Title: Proteins co-purifying with Flag-tagged C-terminally truncated Taf2 (Taf2ΔC1261) from Saccharomyces cerevisiae

Taf2 is a subunit of the general transcription factor TFIID whose C-terminal tail binds Taf14, a YEATS-domain protein found in TFIID, TFIIF and several chromatin-remodeling complexes. A Flag-tagged Taf2 truncated after residue 1261, which removes the Taf14 binding region, was immunoprecipitated from exponentially growing yeast with anti-FLAG beads. Co-purifying proteins were identified by label-free mass spectrometry and compared with purifications from an untagged strain.

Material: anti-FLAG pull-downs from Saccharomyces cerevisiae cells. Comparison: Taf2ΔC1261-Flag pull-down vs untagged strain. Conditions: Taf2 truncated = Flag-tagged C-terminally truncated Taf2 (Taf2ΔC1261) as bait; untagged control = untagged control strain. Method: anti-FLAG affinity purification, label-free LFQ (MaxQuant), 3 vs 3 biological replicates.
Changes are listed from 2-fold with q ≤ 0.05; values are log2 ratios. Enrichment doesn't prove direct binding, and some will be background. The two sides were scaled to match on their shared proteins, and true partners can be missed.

Of 762 proteins compared, 16 were enriched.

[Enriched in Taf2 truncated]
* TAF2 Transcription initiation factor TFIID subunit 2; +12.1, 3/3 agree, q=9e-06
* TAF12 SAGA complex/transcription factor TFIID complex subunit TAF12; +10.4, 3/3 agree, q=9e-06
* TAF8 Transcription initiation factor TFIID subunit 8; +9.9, 3/3 agree, q=9e-06
* TAF5 SAGA complex/transcription factor TFIID complex subunit TAF5; +9.2, 3/3 agree, q=8e-05
* TAF6 SAGA complex/transcription factor TFIID complex subunit TAF6; +9.1, 3/3 agree, q=8e-05
* TAF1 Transcription initiation factor TFIID subunit 1; +8.7, 3/3 agree, q=0.01
* SUI2 Eukaryotic translation initiation factor 2 subunit alpha; +3.5, 2/2 agree, q=0.03
* STH1 Nuclear protein STH1/NPS1; +2.1, 3/3 agree, q=0.05
* SDH1 Succinate dehydrogenase [ubiquinone] flavoprotein subunit, mitochondrial; +1.9, 3/3 agree, q=0.05

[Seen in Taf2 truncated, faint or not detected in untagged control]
* TAF9 SAGA complex/transcription factor TFIID complex subunit TAF9; 3/3 replicates
* TAF3 Transcription initiation factor TFIID subunit 3; 3/3 replicates
* CDC24 Cell division control protein 24; 3/3 replicates
* SSZ1 Ribosome-associated complex subunit SSZ1; 3/3 replicates
* TOP2 DNA topoisomerase 2; 3/3 replicates
* KAP104 Importin subunit beta-2; 3/3 replicates
* YPT1 GTP-binding protein YPT1; 3/3 replicates

The truncated bait still brings down the TFIID core: Taf1, Taf5, Taf6, Taf8 and Taf12 are strongly enriched, and Taf3 and Taf9 were not detected in the control. Taf14 is not among the enriched proteins, in line with the deleted C-terminus being needed for its recruitment. The very large folds reflect near-background signal for these subunits in the control.